## LOC479668 – Haptoglobin in Canis lupus [G1K2D9]

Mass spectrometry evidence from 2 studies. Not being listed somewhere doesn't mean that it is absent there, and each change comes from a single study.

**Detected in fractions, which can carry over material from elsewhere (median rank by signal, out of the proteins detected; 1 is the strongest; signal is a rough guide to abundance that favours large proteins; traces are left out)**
• proximal colon, mucus: rank 390 of 3200 (1 study)
• duodenum, mucus: rank 440 of 3300 (1 study)
• distal colon, mucus: rank 480 of 3600 (1 study)
• cecum, mucus: rank 540 of 2700 (1 study)
• jejunum, mucus: rank 610 of 3500 (1 study)
• ileum, mucus: rank 600 of 3100 (1 study)

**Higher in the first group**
• serum of client-owned dogs | MMVD stage B1 vs healthy | 1.5× (n=12)
• serum of client-owned dogs | MMVD stage C vs healthy | 1.4× (n=12)